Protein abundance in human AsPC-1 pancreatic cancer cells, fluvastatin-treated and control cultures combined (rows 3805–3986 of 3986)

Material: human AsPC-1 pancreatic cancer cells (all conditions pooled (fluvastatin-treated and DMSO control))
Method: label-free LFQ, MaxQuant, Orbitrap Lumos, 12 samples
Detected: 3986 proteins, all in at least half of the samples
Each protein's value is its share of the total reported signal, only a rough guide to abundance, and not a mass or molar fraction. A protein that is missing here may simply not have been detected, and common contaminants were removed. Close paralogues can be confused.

Rank	Gene	Amount (ppm)	Seen in
3805	ECD	3	9/12
3806	LRCH1	3	8/12
3807	MIOS	3	9/12
3808	DLG1	3	8/12
3809	SDC1	3	8/12
3810	RNF149	3	6/12
3811	CENPH	3	10/12
3812	RARS2	3	11/12
3813	ARFIP2	3	11/12
3814	L3HYPDH	3	11/12
3815	DSN1	3	12/12
3816	TRIO	2.9	12/12
3817	SUZ12	2.9	11/12
3818	GIT2	2.9	10/12
3819	TCEAL4/TCEAL2	2.9	11/12
3820	NAT1	2.9	11/12
3821	CCDC97	2.9	10/12
3822	MOCOS	2.9	11/12
3823	NUSAP1	2.9	9/12
3824	DNAJC5	2.9	11/12
3825	RALGAPA2	2.9	12/12
3826	PRKD2	2.9	11/12
3827	AFTPH	2.9	8/12
3828	PDCD2	2.8	8/12
3829	STX18	2.8	12/12
3830	MED31	2.8	11/12
3831	CXorf38	2.8	8/12
3832	RETREG3	2.8	9/12
3833	ADGRF1	2.8	9/12
3834	KBTBD2	2.8	10/12
3835	VPS16	2.8	9/12
3836	ATPAF2	2.8	7/12
3837	MED23	2.8	9/12
3838	SNUPN	2.8	12/12
3839	PLAAT3	2.8	6/12
3840	CENPK	2.7	7/12
3841	ITSN1	2.7	9/12
3842	PTRH1	2.7	7/12
3843	ANAPC4	2.7	10/12
3844	GNG5	2.7	8/12
3845	C5orf22	2.7	11/12
3846	GPN3	2.7	7/12
3847	GAN	2.7	10/12
3848	VPS37A	2.7	11/12
3849	KIRREL1	2.7	9/12
3850	ZC3H7B	2.7	8/12
3851	ETV6	2.6	12/12
3852	PLCG2	2.6	10/12
3853	PARP14	2.6	8/12
3854	BPNT2	2.6	6/12
3855	ITSN2	2.6	7/12
3856	TRMT61B	2.5	10/12
3857	SCFD2	2.5	10/12
3858	COG2	2.5	8/12
3859	ASCC3	2.5	7/12
3860	POLRMT	2.5	7/12
3861	MASTL	2.5	8/12
3862	ATP6AP2	2.5	9/12
3863	BRD7	2.5	8/12
3864	SYNJ2	2.5	6/12
3865	RAB8B	2.5	11/12
3866	POMK	2.5	8/12
3867	ZCRB1	2.5	12/12
3868	TNIK	2.5	10/12
3869	MPDU1	2.5	11/12
3870	SULF2	2.5	11/12
3871	ATF7	2.4	7/12
3872	MAPK8	2.4	8/12
3873	BICD2	2.4	12/12
3874	CRYBG1	2.4	8/12
3875	COG6	2.4	7/12
3876	ATAD3B	2.4	6/12
3877	HDDC3	2.4	10/12
3878	NDUFA12	2.4	12/12
3879	CASP10	2.3	12/12
3880	ANAPC10	2.3	11/12
3881	TPRKB	2.3	6/12
3882	LTN1	2.3	10/12
3883	ZNF428	2.3	10/12
3884	ACSM3	2.3	8/12
3885	GGA2	2.3	6/12
3886	ORC6	2.3	8/12
3887	VPS11	2.3	7/12
3888	SUGP2	2.3	7/12
3889	SAMD9	2.3	11/12
3890	REXO4	2.2	6/12
3891	MSH3	2.2	12/12
3892	LNPK	2.2	6/12
3893	TRAFD1	2.2	12/12
3894	NUF2	2.2	11/12
3895	KIF14	2.2	8/12
3896	RREB1	2.2	10/12
3897	ANO6	2.2	8/12
3898	CHAF1B	2.2	12/12
3899	CGGBP1	2.1	7/12
3900	ESF1	2.1	11/12
3901	TANK	2.1	6/12
3902	PROSER2	2.1	9/12
3903	ARHGAP21	2.1	11/12
3904	ZNG1A/ZNG1B/ZNG1E/…	2.1	7/12
3905	PIK3CB	2.1	12/12
3906	GGCX	2.1	9/12
3907	KDM1B	2.1	6/12
3908	SCO2	2.1	8/12
3909	COBL	2.1	9/12
3910	TPRN	2.1	6/12
3911	ARL6IP4	2	8/12
3912	PHF3	2	9/12
3913	DNASE2	2	7/12
3914	DNAJC17	2	9/12
3915	COMMD5	2	6/12
3916	CDKN2B/CDKN2A	2	11/12
3917	PVR	2	11/12
3918	RASSF7	2	8/12
3919	LNPEP	2	7/12
3920	TPCN1	2	8/12
3921	GTF2H4	1.9	7/12
3922	ANAPC2	1.9	9/12
3923	NCBP3	1.9	9/12
3924	MYH10	1.9	10/12
3925	CAPN7	1.9	6/12
3926	CLCC1	1.9	12/12
3927	GOLM1	1.9	8/12
3928	DSC2	1.9	6/12
3929	VPS33A	1.9	9/12
3930	CEP55	1.8	8/12
3931	GNL2	1.8	8/12
3932	MTMR6	1.8	7/12
3933	RRM2B	1.8	9/12
3934	MAP7	1.8	6/12
3935	PRR15	1.8	7/12
3936	PTPN9	1.8	8/12
3937	TXNDC15	1.8	8/12
3938	BAG4	1.8	10/12
3939	TAF8	1.8	8/12
3940	NCAPG2	1.8	9/12
3941	WDR13	1.7	7/12
3942	COMMD6	1.7	6/12
3943	MTMR10	1.7	7/12
3944	ATXN3	1.7	6/12
3945	XRN1	1.7	8/12
3946	ERCC2	1.6	7/12
3947	ABCC3	1.6	6/12
3948	TOP2B	1.6	8/12
3949	OXNAD1	1.6	6/12
3950	MTMR12	1.6	8/12
3951	CAMSAP1	1.5	7/12
3952	STAG1	1.5	10/12
3953	LPIN2	1.5	9/12
3954	GOLIM4	1.5	7/12
3955	POLR3F	1.5	6/12
3956	ATN1	1.5	6/12
3957	DHX8	1.5	8/12
3958	USP3	1.5	6/12
3959	TPRG1L	1.5	6/12
3960	ARHGAP29	1.5	11/12
3961	DDX11L8/DDX12P/DDX11	1.4	7/12
3962	FAM83D	1.4	6/12
3963	ZNF592	1.3	7/12
3964	HLTF	1.3	7/12
3965	TNFAIP3	1.3	10/12
3966	RIOK2	1.3	6/12
3967	MRTFB	1.3	8/12
3968	TMEM106B	1.3	6/12
3969	DVL1	1.2	7/12
3970	ZHX2	1.2	8/12
3971	ZNF148	1.2	7/12
3972	SUN1	1.2	6/12
3973	TTC33	1.1	7/12
3974	CDC20	1.1	6/12
3975	TGOLN2	1.1	10/12
3976	RPUSD4	1.1	6/12
3977	PI4KA	1	7/12
3978	HCCS	1	8/12
3979	MPZL1	1	7/12
3980	TNRC6B	1	7/12
3981	KDM2A	0.97	11/12
3982	NES	0.96	7/12
3983	MED7	0.87	8/12
3984	GPR180	0.87	7/12
3985	DICER1	0.84	11/12
3986	FHL1	0.81	6/12